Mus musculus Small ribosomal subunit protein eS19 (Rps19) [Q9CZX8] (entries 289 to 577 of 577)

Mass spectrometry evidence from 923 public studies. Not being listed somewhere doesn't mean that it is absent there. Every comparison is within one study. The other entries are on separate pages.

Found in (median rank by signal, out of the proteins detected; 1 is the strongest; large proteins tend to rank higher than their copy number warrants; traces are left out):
liver sinusoidal endothelial cells; rank 820 of 6500 (1 study)
mesangial cells; rank 610 of 3500 (1 study)
proximal colon; rank 800 of 5900 (1 study)
dorsal root ganglion macrophages; rank 440 of 1900 (1 study)
motor cortex; rank 470 of 2100 (1 study)
sciatic nerve; rank 770 of 5500 (6 studies, 400 to 1400)
superior mesenteric artery; rank 520 of 2400 (1 study)
thalamus; rank 1000 of 8800 (1 study)
muscle-tendon junction; rank 620 of 3400 (1 study)
flexor digitorum brevis muscle; rank 440 of 1700 (1 study)
middle cerebral artery; rank 360 of 1100 (1 study)
medial prefrontal cortex; rank 540 of 2400 (1 study)
skeletal muscle fibers; rank 450 of 1700 (2 studies, 380 to 520)
lung tumor-derived cells; rank 480 of 1800 (1 study)
cerebral cortex; rank 750 of 4400 (16 studies, middle half 540 to 1000)
hypothalamus; rank 720 of 3900 (9 studies, middle half 680 to 900)
olfactory bulb; rank 690 of 3600 (3 studies, 360 to 1600)
activated CD4+ T cells; rank 790 of 4600 (2 studies, 690 to 890)
prefrontal cortex; rank 880 of 5600 (4 studies, 300 to 1200)
hippocampus; rank 750 of 4100 (46 studies, middle half 600 to 920)
frontal cortex; rank 770 of 4200 (3 studies, 390 to 890)
heart left ventricle; rank 640 of 2900 (7 studies, 210 to 1300)
hepatocellular carcinoma tumor; rank 400 of 1100 (1 study)
ventral tegmental area; rank 680 of 3200 (1 study)
brain; rank 820 of 4700 (44 studies, middle half 540 to 1100)
spleen T cells; rank 700 of 3300 (1 study)
cortical cultures; rank 630 of 2700 (2 studies, 200 to 1100)
J774A.1 cells (Mus musculus with Mycobacterium smegmatis); rank 260 of 430 (1 study)
cortex; rank 710 of 3400 (4 studies, 530 to 1600)
tibialis anterior muscle; rank 550 of 1900 (4 studies, 250 to 800)
visceral adipose tissue; rank 1000 of 6300 (2 studies, 380 to 1600)
type II pneumocytes; rank 510 of 1600 (1 study)
diaphragm; rank 1100 of 6100 (1 study)
kidney cortex; rank 590 of 1700 (2 studies, 340 to 830)
trachea; rank 500 of 1300 (1 study)
tear fluid; rank 520 of 1300 (2 studies, 430 to 600)
tendon; rank 790 of 3000 (2 studies, 620 to 960)
intestinal dendritic cells; rank 350 of 580 (1 study)
cortico-hippocampal neurons; rank 910 of 3800 (1 study)
saliva; rank 780 of 2700 (1 study)
podocytes; rank 1100 of 5500 (2 studies, 530 to 1700)
subcutaneous adipose tissue; rank 1200 of 6200 (2 studies, 460 to 1900)
liver endothelial cells; rank 960 of 4100 (1 study)
4-cell embryo; rank 680 of 2000 (3 studies, 380 to 690)
urine; rank 680 of 2000 (1 study)
2-cell embryo; rank 660 of 1800 (2 studies, 410 to 920)
heart endothelial cells; rank 440 of 820 (1 study)
skeletal muscle endothelial cells; rank 450 of 810 (1 study)
cerebrospinal fluid; rank 800 of 2500 (2 studies, 630 to 980)
cone photoreceptors; rank 560 of 1100 (1 study)
lung endothelial cells; rank 510 of 900 (1 study)
mixed forebrain culture; rank 980 of 3300 (1 study)
synovial fluid; rank 770 of 2000 (1 study)
TtT/GF cells; rank 780 of 2000 (1 study)
triceps brachii muscle; rank 820 of 2000 (1 study)
corpus callosum; rank 1300 of 5100 (2 studies, 1100 to 1500)
small mesenteric artery; rank 610 of 1100 (1 study)
intestinal crypt (Paneth cell-enriched); rank 590 of 1000 (1 study)
full-grown oocytes; rank 1100 of 3200 (2 studies, 340 to 1800)
cardiomyocytes; rank 810 of 1800 (3 studies, 480 to 840)
cortical neurons (Mus musculus with West Nile virus); rank 1300 of 4800 (1 study)
KPK cells; rank 1200 of 3700 (1 study)
cortical cultures (Mus musculus with Human alphaherpesvirus 1); rank 1300 of 4100 (1 study)
rectus femoris muscle; rank 1000 of 2700 (1 study)
cochlea; rank 730 of 1300 (1 study)
intestinal villus; rank 670 of 1000 (1 study)
KP-1 cells; rank 1300 of 3600 (1 study)
rod photoreceptors; rank 740 of 1100 (1 study)
nucleus accumbens; rank 1500 of 3600 (2 studies, 640 to 2300)
midbrain; rank 2500 of 5100 (1 study)

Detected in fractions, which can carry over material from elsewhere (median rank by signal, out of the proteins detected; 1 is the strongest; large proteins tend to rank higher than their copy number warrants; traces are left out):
stem cells, chromatin; rank 22 of 4300 (1 study)
embryonic stem cells, mitotic chromosomes; rank 28 of 3100 (1 study)
neocortex, 80S ribosomes; rank 28 of 2200 (1 study)
neocortex, polysomes; rank 29 of 2000 (1 study)
bone marrow-derived dendritic cells, phagosomes; rank 36 of 2300 (1 study)
GT1-7 cells, mitochondria; rank 51 of 3400 (1 study)
GT1-7 cells, light organelle pellet; rank 57 of 3500 (1 study)
embryonic stem cells, ribosome-associated proteins; rank 27 of 730 (1 study)
embryonic tissues, ribosomes; rank 24 of 570 (1 study)
embryonic stem cells, acid-extracted histones; rank 41 of 1200 (1 study)
frontal cortex, synaptosomes; rank 73 of 3000 (1 study)
cancer-associated fibroblasts, culture medium; rank 79 of 3400 (1 study)
MC3T3-E1 cells, matrix vesicles; rank 61 of 1600 (1 study)
bone marrow, cytoplasm; rank 140 of 7300 (1 study)
liver, nuclear extract; rank 140 of 6500 (1 study)
embryonic stem cells, ribosome pellet; rank 46 of 730 (1 study)
cortical neuron soma, soma; rank 140 of 5800 (1 study)
dental epithelium, nucleus; rank 85 of 2000 (1 study)
mesothelial cells, cytosol; rank 120 of 4200 (1 study)
small intestinal epithelial cells, cytosol; rank 140 of 4900 (1 study)
J774 macrophages, light membranes; rank 110 of 3100 (1 study)
kidney, ribosomes; rank 35 of 310 (1 study)
forebrain, ribosome-enriched fraction; rank 42 of 400 (1 study)
embryonic stem cells, cytosol; rank 120 of 3300 (1 study)
liver, ribosomes; rank 36 of 280 (1 study)
thymus, ribosomes; rank 34 of 230 (1 study)
hepatic stellate cells, cytosol; rank 130 of 3100 (1 study)
cytotoxic T cells, culture medium; rank 75 of 1000 (1 study)
kidney, nuclear extract; rank 200 of 7200 (1 study)
C2C12 cells, cytoplasm; rank 200 of 6900 (1 study)
iKras PDAC cells, OOPS organic phase; rank 130 of 2600 (1 study)
pancreas, peptide fraction (molecular weight cut-off filtrate); rank 59 of 510 (1 study)
pluripotent stem cells, chromatin; rank 200 of 5600 (1 study)
Neuro-2a cells, soluble fraction; rank 100 of 1300 (1 study)
testis, 80S ribosomes; rank 110 of 1400 (1 study)
brain, nucleus; rank 170 of 3100 (1 study)
dermal fibroblasts, extracellular matrix; rank 50 of 250 (1 study)
brain, pericentric heterochromatin; rank 180 of 2800 (1 study)
embryonic fibroblasts, chromatin gradient fraction 2; rank 150 of 1900 (1 study)
bronchoalveolar lavage fluid, extracellular vesicles; rank 63 of 330 (1 study)
mesothelial cells, membranes; rank 280 of 6000 (1 study)
RAW264.7 osteoclast-like cells, extracellular vesicles; rank 89 of 610 (1 study)
liver, post-nuclear supernatant; rank 230 of 3800 (1 study)
brain, ribosomes; rank 70 of 340 (1 study)
embryonic stem cells, nucleus; rank 250 of 4200 (3 studies, 120 to 430)
brain, extracellular vesicles; rank 240 of 3700 (1 study)
B16-F10 cells, protein aggregates; rank 150 of 1400 (1 study)
MH-S cells, extracellular vesicles; rank 270 of 4300 (1 study)
MIN6 cells, extracellular vesicles; rank 140 of 1100 (1 study)
heart, decellularized extracellular matrix; rank 220 of 2600 (1 study)
small intestinal epithelial cells, membranes; rank 350 of 6400 (1 study)
C2C12 myotubes, culture medium; rank 160 of 1200 (1 study)
embryonic fibroblasts, chromatin gradient fraction 3; rank 140 of 990 (1 study)
liver, mitochondria; rank 220 of 2200 (3 studies, 220 to 290)
liver, nucleus; rank 250 of 2800 (1 study)
splenic dendritic cells, intracellular compartment; rank 180 of 1500 (1 study)
lung, nuclear extract; rank 410 of 7400 (1 study)
spinal cord, insoluble fraction; rank 300 of 3800 (1 study)
inferior colliculus, synaptosome-enriched P2 fraction; rank 340 of 4700 (1 study)
bone marrow neutrophils, neutrophil extracellular traps; rank 350 of 4600 (1 study)
pancreas, extracellular matrix-enriched fraction; rank 180 of 1200 (1 study)
cerebral cortex, cytosol; rank 470 of 8200 (1 study)
embryonic fibroblasts, membranes; rank 340 of 3700 (1 study)
adipocytes, extracellular vesicles; rank 230 of 1800 (1 study)
Engelbreth-Holm-Swarm sarcoma, extracellular matrix; rank 220 of 1600 (1 study)
macrophages, ribosomes; rank 210 of 1400 (1 study)
hippocampus, autophagic vesicles; rank 240 of 1800 (1 study)
RAW264.7 cells, extracellular vesicles; rank 170 of 930 (1 study)
brain microvessels, microvascular fragments; rank 540 of 9100 (1 study)
liver, cytoplasm; rank 460 of 6600 (1 study)
liver, pericentric heterochromatin; rank 260 of 2100 (1 study)
prefrontal cortex, synaptic membranes; rank 310 of 3100 (1 study)
liver, membranes; rank 340 of 3500 (1 study)
embryonic fibroblasts, cytoplasm; rank 260 of 2000 (1 study)
embryonic fibroblasts, chromatin gradient fraction 4; rank 260 of 1900 (1 study)
9091 pancreatic cancer cells, culture medium; rank 310 of 2700 (1 study)
hepatic stellate cells, membranes; rank 380 of 3900 (1 study)
embryonic stem cells, chromatin; rank 400 of 4200 (3 studies, 400 to 1400)
4T1 cells, extracellular vesicles; rank 210 of 1100 (1 study)
E0771 LM2 cells, plasma membrane; rank 370 of 3300 (1 study)
tail tendon, soluble fraction; rank 340 of 2600 (1 study)
8661 pancreatic cancer cells, culture medium; rank 350 of 2600 (1 study)
bone marrow, membranes; rank 640 of 8500 (1 study)
intestinal organoids, mitochondria; rank 370 of 2700 (1 study)
primary hepatocytes, culture medium; rank 380 of 2900 (1 study)
hippocampus, cytosol; rank 630 of 7800 (1 study)
retina photoreceptor segments, photoreceptor segments; rank 400 of 3000 (1 study)
Neuro-2a cells, insoluble fraction; rank 200 of 800 (1 study)
C2C12 cells, nucleus; rank 550 of 5800 (1 study)
bone marrow c-Kit+ cells, culture medium; rank 230 of 1000 (1 study)
RAW264.7 cells, culture medium; rank 190 of 680 (1 study)
bone marrow neutrophils, neutrophil extracellular traps (Mus musculus with SFTS virus); rank 480 of 4200 (1 study)
lung, soluble fraction; rank 320 of 1900 (1 study)
cortical neurons, membranes; rank 330 of 1900 (1 study)
iKras PDAC cells, RNA-bound proteins (OOPS interface); rank 360 of 2200 (1 study)
retina, membranes; rank 510 of 4200 (1 study)
T-cell blasts, exosomes; rank 470 of 3500 (1 study)
striatum, synaptosomes; rank 720 of 7800 (1 study)
brown adipocytes, mitochondria; rank 470 of 3200 (1 study)
hepatocytes, culture medium; rank 310 of 1400 (1 study)
embryonic stem cells, nuclear extract; rank 480 of 3200 (2 studies, 380 to 580)
lung, insoluble fraction; rank 390 of 2000 (1 study)
heart left ventricle, soluble fraction; rank 560 of 3800 (1 study)
tail tendon, high salt/SDS extract; rank 320 of 1100 (1 study)
skeletal muscle, soluble fraction; rank 520 of 3100 (1 study)
cortical cultures, culture medium; rank 470 of 2500 (1 study)
striatum, synaptic membranes; rank 520 of 3000 (1 study)
B16-F10 cells, extracellular vesicles; rank 360 of 1300 (1 study)
bone marrow-derived macrophages, culture medium; rank 350 of 1200 (1 study)
gastrocnemius muscle, soluble fraction; rank 660 of 4300 (1 study)
brain endothelial cells, culture medium; rank 460 of 2000 (1 study)
hippocampus, soluble fraction; rank 390 of 1500 (1 study)
pachytene/diplotene/diakinesis spermatocytes, chromatin; rank 470 of 2000 (1 study)
bone marrow-derived macrophages, phagosomes; rank 510 of 2100 (1 study)
hippocampus, synaptosomes; rank 610 of 3100 (3 studies, 360 to 1000)
SCLC cells, extracellular vesicles; rank 540 of 2300 (1 study)
skeletal muscle, insoluble fraction; rank 480 of 1800 (1 study)
cerebral cortex, synaptic fraction; rank 470 of 1700 (1 study)
hippocampus, P2 membrane fraction; rank 620 of 2900 (1 study)
forebrain excitatory neurons, nucleus; rank 540 of 2100 (1 study)
RAW264.7 cells, phagosomes; rank 630 of 2800 (1 study)
cerebral cortex, synaptosomes; rank 1100 of 8100 (1 study)
brown adipose tissue, mitochondria; rank 820 of 4300 (1 study)
cortical cultures, culture medium (Mus musculus with Human alphaherpesvirus 1); rank 670 of 2600 (1 study)
heart, membranes; rank 830 of 3800 (2 studies, 330 to 1300)
retina outer nuclear layer, outer nuclear layer; rank 760 of 3200 (1 study)
cerebellum, synaptic membranes; rank 820 of 3000 (1 study)
liver, extracellular matrix; rank 790 of 2800 (1 study)
hippocampus, synaptic membranes; rank 820 of 2900 (1 study)
gonadal white adipocytes, culture medium; rank 1300 of 6900 (1 study)
brain, synaptoneurosomes; rank 1100 of 4300 (1 study)
astrocytes, culture medium; rank 1000 of 3400 (1 study)
brain and spinal cord, myelin; rank 1100 of 4400 (1 study)
cerebral cortex, synaptoneurosomes; rank 1900 of 8600 (1 study)

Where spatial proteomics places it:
ribosome; kidney, liver, tibialis anterior muscle

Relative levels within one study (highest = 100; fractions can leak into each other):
blastocyst 100, morula 52, germinal vesicle oocytes 20, 1-cell embryo 18, down to 2-cell embryo 9
right ventricle 100, left ventricle 99, left atrium 70, right atrium 49
thymus 100, spleen 91, lung 25, kidney 9
blastocyst 100, morula 79, 8-cell embryo 42, late 1-cell embryo 37, down to late 2-cell embryo 24
liver 100, kidney 53, brain 32
bone marrow 100, spleen 86, small intestine 68, stomach 66, down to lung 31
dorsal root ganglion 100, paw skin 70, dorsal spinal cord 39, sciatic nerve 35
fractions of neural stem cells: cytosol 100, whole 60, nucleus 40
retina 100, cone photoreceptors 67, rod photoreceptors 38
fractions of 4T1 cells: 2800 g pellet 100, large extracellular vesicles 33, small extracellular vesicles 20, blebbisomes 5, down to motile vesicles 1

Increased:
8-cell embryo vs 4-cell embryo — mouse oocytes and preimplantation embryos — 1.6-fold (n=3)
angiotensin II infusion vs saline — aorta segments of adult male Apoe-/- mice — 2.9-fold (n=48)
angiotensin II infusion vs saline — aorta segments of adult male Ldlr-/- mice — 3.9-fold (n=48)
high-fat diet vs regular chow diet, 6 months — aorta of Ldlr-deficient mice — 2.7-fold (n=4)
LPS + IL-4 stimulation vs naive — primary B cells from mouse lymph nodes, activated in culture — 2.5-fold (n=3)
activated vs naive — primary B cells from mouse lymph nodes — 3.3-fold (n=3)
LPS and IL-4 (24 h) vs naive — CD19+ B cells sorted from lymph nodes of adult C57BL/6 mice — 2.9-fold (n=3)
anti-CD40 (40 h) vs naive — B cells purified from lymph nodes of adult C57BL/6 mice — 2-fold (n=3)
anti-CD40 + IL-4 (40 h) vs naive — B cells purified from lymph nodes of adult C57BL/6 mice — 2.3-fold (n=3)
anti-IgM (40 h) vs naive — B cells purified from lymph nodes of adult C57BL/6 mice — 3.2-fold (n=3)
anti-IgM + anti-CD40 (40 h) vs naive — B cells purified from lymph nodes of adult C57BL/6 mice — 3.1-fold (n=3); this study has 2 more such comparisons
Candida albicans infection (5 days) vs PBS injection — flow-sorted bone marrow neutrophils of adult mice — 3-fold (n=3)
24 h anti-CD3/CD28 activation vs resting, wild type — naive CD4 T cells sorted from lymph nodes of mice — 1.6-fold (n=3)
CD3/CD28 stimulation for 48 h vs not stimulated, Foxk1 knockout — CD8+ T cells from wild-type mice — 1.7-fold (n=4)
neonatal vs normal-hearing adult — cochleae of male BALB/c mice vs cochleae of adult male BALB/c mice — 5.7-fold (n=3)
RAPIDASH eluate vs sucrose cushion pellet — ribosome-associated proteins enriched by RAPIDASH from mouse E14 embryonic stem cells vs ribosome-containing sucrose cushion pellet from mouse E14 embryonic stem cells — 1.6-fold (n=3)
4 weeks high-fat diet then 4 weeks chow vs 8 weeks regular chow — epididymal visceral white adipose tissue of mice — 1.8-fold (n=5)
LPS (6 h) vs untreated, in MARCKS knockout cells — immortalized mouse macrophages with CRISPR MARCKS knockout — 1.5-fold (n=3)
DEN-induced tumor vs nontumor tissue of DEN-treated mice — mitochondria isolated from liver of adult C3H/HeJ mice — 1.5-fold (n=9)
SEKI melanoma xenograft cachexia vs tumour-free controls, females — liver of BALB/c nude mice — 1.3-fold (n=2)
IL-4 vs untreated — cultured primary mouse mast cells — 1.6-fold (n=4)
IgE and IL-4 vs untreated — cultured primary mouse mast cells — 1.6-fold (n=4)
4F mini-oocytes (day 21) vs in vivo fully grown oocytes — oocyte-like cells (mini-oocytes) induced in culture from mouse embryonic stem cells vs fully grown oocytes collected from ovaries of mice — 5.2-fold (n=3)
morula vs 8-cell embryo — mouse oocytes and pre-implantation embryos, zona pellucida removed — 3-fold (n=2)
morula vs 8-cell embryo — mouse oocytes and preimplantation embryos — 1.7-fold (n=3)
24 h activation with anti-CD3/CD28 vs resting, young mice — naive CD4+ T cells purified from spleens of mice — 2-fold (n=3)
Pkp2 conditional knockout vs control — right ventricle of mice — 1.5-fold (n=5)
activated (CD11a-positive) vs control (CD11a-negative) CD4+ T cells, in P2rx7 knockout mice — flow-sorted splenic CD4+ T cells from Plasmodium chabaudi-infected mice at day 6 of infection — 1.8-fold (n=3)
smooth muscle-specific LRP1 knockout vs wild type — superior mesenteric artery of 14-week-old mice — 2.1-fold (n=4)

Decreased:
low-quality vs standard-quality feeder layer, medium at 6 h — conditioned medium of lethally irradiated mouse 3T3-J2 fibroblast feeder cells — 2-fold (n=3)
trametinib plus nintedanib (3 days) vs untreated — secreted proteins in concentrated culture supernatant of mouse 9091 pancreatic cancer cells — 1.6-fold (n=3)
trametinib plus nintedanib (7 days) vs untreated — secreted proteins in concentrated culture supernatant of mouse 9091 pancreatic cancer cells — 1.7-fold (n=3)
M1 polarisation vs M0, c-Rel knockout macrophages — conditioned medium (secretome) of cultured c-Rel knockout mouse bone marrow-derived macrophages — 1.6-fold (n=4)
4 weeks vs 1 week of age — brain of C57BL/6J mice — 1.8-fold (n=9)
DSS colitis day 10 vs healthy — decellularized extracellular matrix of colon from mice — 2-fold (n=5)
ZNG1 mutant vs wild type, both with Beng50 — cultured mouse cells with mutant ZNG1 vs cultured mouse cells with wild-type ZNG1 — 3-fold (n=4)
CYLD-deficient vs wild-type, day 3 of reprogramming — mouse embryonic fibroblasts and early iPSC colonies during reprogramming with Yamanaka factors — 1.6-fold (n=3)
CYLD-deficient vs wild-type, day 4 of reprogramming — mouse embryonic fibroblasts and early iPSC colonies during reprogramming with Yamanaka factors — 1.7-fold (n=3)
2i + LIF medium vs serum + LIF medium — chromatin purified by SPACE from 46C mouse embryonic stem cells — 1.5-fold (n=2)
Elp3 knockout vs control, both with 50 nM rapamycin — mouse EPP2 pancreatic cancer cells with doxycycline-induced Cas9 — 1.6-fold (n=5)
50 nM rapamycin (40 h) vs DMSO in Ctu1 knockout cells — mouse EPP2 pancreatic cancer cells with doxycycline-induced Cas9 — 1.6-fold (n=5)
50 nM rapamycin (40 h) vs DMSO in Elp3 knockout cells — mouse EPP2 pancreatic cancer cells with doxycycline-induced Cas9 — 1.8-fold (n=5)
day 4 neutrophils vs day 0 progenitors, control cells — neutrophils differentiated from mouse Hoxb8 cells for 4 days vs mouse Hoxb8 cell-derived progenitors, before differentiation — 3.2-fold (n=3)
late 2-cell embryo vs late 1-cell embryo — mouse oocytes and preimplantation embryos — 1.6-fold (n=3)
postnatal day 30 vs postnatal day 1, wild type — whole lenses of postnatal day 30 C57BL/6J mice vs whole lenses of postnatal day 1 C57BL/6J mice — 2-fold (n=3)
32 °C vs 37 °C, both in 350 mOsm/l medium — quiescent primary lung fibroblasts from mice, grown to confluence in culture — 1.3-fold (n=2)
day 21 vs day 7 of osteogenic differentiation — matrix vesicles isolated from extracellular matrix of MC3T3-E1 mouse osteoblast cultures — 2-fold (n=3)
24 h 2D culture of primary hepatocytes vs whole liver — primary hepatocytes isolated from liver of adult male C57BL/6NTac mice and 2D-cultured vs liver of adult male C57BL/6NTac mice — 2.2-fold (n=8)
Mycobacterium abscessus infection vs uninfected — microvesicles isolated from culture medium of mouse RAW 264.7 macrophages — 2.1-fold (n=3)
14-week-old vs 4-week-old females — sciatic nerve of C57BL/6J mice — 1.5-fold (n=3)
old vs young — back skin of mice — 1.3-fold (n=4)
HDAC1 knockout vs wild type, under classical Th2 polarisation — in vitro polarised CD4+ T cells from spleen and lymph nodes of mice — 1.4-fold (n=4)

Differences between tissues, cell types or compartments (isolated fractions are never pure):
big EVs vs small EVs — Mus musculus 4T1 cells — quantified only in small EVs (n=3)
MoVes vs small EVs — extracellular vesicles from mouse 4T1 breast cancer cells — 17-fold lower (n=3)
MoVes vs large EVs — extracellular vesicles from mouse 4T1 breast cancer cells — 36-fold lower (n=3)
brain capillary fraction vs whole brain lysate — Mus musculus — 1.7-fold higher (n=4)
isolated brain endothelial cells vs full brain tissue — Mus musculus — 1.9-fold higher (n=4)
dorsal spinal cord vs dorsal root ganglia — Mus musculus — 2.5-fold lower (n=6)
kidney vs brain — Mus musculus — 1.6-fold higher (n=2)
kidney vs liver, ZT4 — Mus musculus nuclear extract — 1.6-fold lower (n=3)
kidney vs liver, ZT7 — Mus musculus nuclear extract — 1.9-fold lower (n=3)
kidney vs liver, ZT10 — Mus musculus nuclear extract — 2.6-fold lower (n=3)
liver vs kidney — Mus musculus — 1.5-fold higher (n=4)
liver vs brain — Mus musculus — 1.4-fold higher (n=2)
liver vs brain — Mus musculus — 3.1-fold higher (n=2)
lung vs kidney — Mus musculus — 2.4-fold higher (n=3)
lung vs liver, ZT7 — Mus musculus nuclear extract — 2.9-fold lower (n=3)
nucleus vs cytosol — mouse neural stem cells — 2.5-fold lower (n=4)
outer nuclear layer vs photoreceptor segments, in control mice — Mus musculus — 2.2-fold lower (n=6)
right atrium vs right ventricle — heart tissue of mice — 2.1-fold lower (n=3)
TIS vs parental cell lysate — Mus musculus T-cell blasts — 11-fold lower (n=3)
exosomes vs parental cell lysate — Mus musculus T-cell blasts — 5.8-fold lower (n=3)
TIS vs parental cell lysate — Mus musculus T-cell blasts — 7.7-fold lower (n=3)
exosomes vs parental cell lysate — Mus musculus T-cell blasts — 2.2-fold lower (n=3)